Title: HABP2 – Hyaluronan binding protein 2 in Equus caballus [A0A5F5PJC3]

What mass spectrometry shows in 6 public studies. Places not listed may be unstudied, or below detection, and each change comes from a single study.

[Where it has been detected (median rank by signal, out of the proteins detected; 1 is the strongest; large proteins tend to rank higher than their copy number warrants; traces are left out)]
- synovial fluid  no. 68 of 420 (2 studies, 34 to 100)
- blood plasma  no. 84 of 130 (1 study)
- common digital extensor tendon  no. 1400 of 3800 (1 study)
- superficial digital flexor tendon  no. 1600 of 4600 (1 study)
- deep digital flexor tendon  no. 1600 of 3900 (1 study)
- articular cartilage  no. 1900 of 3000 (1 study)

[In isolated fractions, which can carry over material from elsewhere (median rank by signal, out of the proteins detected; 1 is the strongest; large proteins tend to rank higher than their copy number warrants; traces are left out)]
- synovial fluid, depleted of abundant proteins  no. 48 of 280 (1 study)
- blood plasma, depleted of abundant proteins  no. 200 of 930 (1 study)